== MLXIP, MLX-interacting protein in Homo sapiens [Q9HAP2] ==

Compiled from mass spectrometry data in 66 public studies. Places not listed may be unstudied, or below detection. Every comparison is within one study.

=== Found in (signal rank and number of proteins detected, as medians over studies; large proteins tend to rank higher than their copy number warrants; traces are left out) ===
transplanted colon organoids; rank 490 of 6700 (1 study)
CD34+ hematopoietic stem/progenitor cells; rank 1300 of 7000 (1 study)
soleus muscle; rank 1400 of 5800 (1 study)
heart left ventricle; rank 2200 of 5500 (1 study)
KM12L4a cells; rank 2600 of 5600 (1 study)
aortic smooth muscle cells; rank 2500 of 5300 (1 study)
skeletal muscle; rank 3200 of 5100 (1 study)
mesenchymal stem cells; rank 4000 of 7500 (1 study)
RKO cells; rank 3400 of 5200 (1 study)
T-ALL cells; rank 4300 of 7500 (1 study)
22Rv1 cells; rank 4200 of 7300 (1 study)
2-cell embryo; rank 4000 of 6100 (1 study)
H460 cells; rank 4200 of 6500 (1 study)
KM12SM cells; rank 4200 of 6700 (1 study)
HCT116 cells; rank 5000 of 9000 (2 studies, 3400 to 6600)
MEL202 R625G-DEG cells; rank 4700 of 7900 (1 study)
SK-MEL-28 cells; rank 5500 of 11000 (1 study)
LS1034 cells; rank 4700 of 7900 (1 study)
K562 cells; rank 4600 of 7400 (8 studies, middle half 3100 to 4800)
NALM-6 cells; rank 4800 of 8100 (1 study)
kidney tubular epithelial cells; rank 5200 of 9200 (1 study)
A-498 cells; rank 4700 of 7400 (1 study)
KM12C cells; rank 4500 of 6800 (1 study)
GP2d cells; rank 4600 of 6700 (1 study)
K029A cells; rank 4500 of 6600 (1 study)
NCI-H929 cells; rank 5100 of 8500 (1 study)
lentoid bodies; rank 5400 of 8700 (1 study)
liver endothelial cells; rank 5400 of 8400 (1 study)
PANC-1 cells; rank 5000 of 7200 (2 studies, 4000 to 6000)
renal proximal tubular epithelial cells (Homo sapiens with BK polyomavirus); rank 5100 of 7500 (1 study)
renal proximal tubular epithelial cells; rank 5200 of 7500 (1 study)
D283 Med cells; rank 5800 of 9600 (1 study)
HEK293T cells; rank 5500 of 8600 (5 studies, 3500 to 6900)
kidney endothelial cells; rank 5500 of 8500 (1 study)
MCF7 cells; rank 5600 of 8600 (1 study)
HEK293 cells; rank 5700 of 8900 (4 studies, 4800 to 6100)
colon organoids; rank 5200 of 7500 (1 study)
LS180 cells; rank 6300 of 11000 (1 study)
lung endothelial cells; rank 5700 of 8500 (1 study)
1321N1 cells; rank 6500 of 11000 (1 study)
brain endothelial cells; rank 5800 of 8500 (1 study)
cardiac endothelial cells; rank 5800 of 8400 (1 study)
U2OS cells; rank 6000 of 8700 (1 study)
KCNR cells; rank 6100 of 8700 (1 study)
colorectal tumor; rank 7000 of 10000 (1 study)
Huh7 cells; rank 7300 of 11000 (1 study)

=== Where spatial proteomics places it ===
nucleus; U2OS cells, HEK293 cells
cytosol; NCI-H727 cells
actin cytoskeleton, cytosol; HEK293 cells
Golgi apparatus (UniProt gives cytoplasm and nucleus); iNeurons

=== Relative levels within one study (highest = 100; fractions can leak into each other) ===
HCC1143 cells 100, HCC1419 cells 74, CAL-51 cells 73, HCC38 cells 65, down to T47D cells 48
HCC1599 cells 100, HCC2157 cells 83, SUM185PE cells 71, MDA-MB-231 cells 70, down to BT-549 cells 48
COG-LL-355h cells 100, MHH-CALL-4 cells 77, 380 cells 67, COG-LL-317 cells 62, down to COG-LL-356h cells 26
K562 cells 100, MOLM-16 cells 82, NOMO-1 cells 36

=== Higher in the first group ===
human HEK293 cells | ATP5F1B knockout vs wild type | quantified only in ATP5F1B KO (n=3)
proliferative early-passage human IMR90 lung fibroblasts | Inflachromene (5 days) vs untreated | quantified only in Inflachromene (n=3)
H9 human embryonic stem cells differentiating into induced neurons by NGN2 induction | day 6 vs day 0 of neuronal differentiation | 1.4x (n=2)
H9 human embryonic stem cells differentiating into induced neurons by NGN2 induction | day 8 vs day 0 of neuronal differentiation | 1.4x (n=2)
H9 human embryonic stem cells differentiating into induced neurons by NGN2 induction | day 10 vs day 0 of neuronal differentiation | 1.7x (n=2)
H9 human embryonic stem cells differentiating into induced neurons by NGN2 induction | day 12 vs day 0 of neuronal differentiation | 2.2x (n=2)
human MCF10A cells | TGF-β1 (10 days) vs untreated | 1.4x (n=2)
human PANC-1 pancreatic cancer cells | RMC-7977 (168 h) vs DMSO | 1.7x (n=3)
in vitro differentiated human SGBS adipocytes | 10 µM TBBPA vs DMSO (8 days) | 2.2x (n=4)
human SKOV3-IP1 ovarian cancer cells | 500 nM decitabine vs untreated | 1.7x (n=3)

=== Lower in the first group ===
embryoid bodies differentiated from human HS980 embryonic stem cells vs human HS980 embryonic stem cells | embryoid body differentiation vs undifferentiated stem cells | 1.6x (n=3)
human HEK293T cells | chronic heat stress 39 °C for 1 day vs 37 °C, wild type | 1.8x (n=3)
human HEK293T cells | MG132 vs DMSO in complete medium | 1.5x (n=4)
human K029A melanoma cells | chronic BRAF-inhibitor resistant vs parental, both DMSO-treated | 3x (n=3)
human UM-Chor1 chordoma cells expressing Cas9 | TBXT-inhibiting DARPin D4 vs control DARPin E3_5, both with non-targeting sgRNA | 1.6x (n=3)

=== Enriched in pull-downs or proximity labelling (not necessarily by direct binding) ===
BioID2 streptavidin pull-downs from human HEK293T cells | BioID2-LRRK2 pull-down vs BioID2 tag alone | quantified only in BioID2-LRRK2 (n=9)
DNA-bait pull-downs from extracts of human acute leukemia cells | wild-type consensus motif bait vs mutated consensus motif bait | quantified only in consensus wild-type (n=4)

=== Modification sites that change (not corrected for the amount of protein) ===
S640 phosphorylation (Q9HAP2): human ML-1 cells | 10% serum (10 min) vs untreated | 9.5x lower (n=4)
S86 phosphorylation (Q9HAP2): human BT-474 cells | 10% serum (10 min) vs untreated | 1.6x higher (n=4)
S9 phosphorylation (Q9HAP2): human cardiac myocytes (HCM) in culture | 10% serum (10 min) vs untreated | 4.5x lower (n=4)
S9 phosphorylation (Q9HAP2): human DLD-1 cells | 10% serum (10 min) vs untreated | 2.3x lower (n=4)
S9 phosphorylation (Q9HAP2): human HaCaT cells | 10% serum (10 min) vs untreated | 2.7x lower (n=4)
S9 phosphorylation (Q9HAP2): human MIA PaCa-2 cells | 10% serum (10 min) vs untreated | 2.3x lower (n=4)
S9 phosphorylation (Q9HAP2): human ML-1 cells | 10% serum (10 min) vs untreated | 1.8x lower (n=4)
T638 phosphorylation (Q9HAP2): human ML-1 cells | 10% serum (10 min) vs untreated | 9x higher (n=4)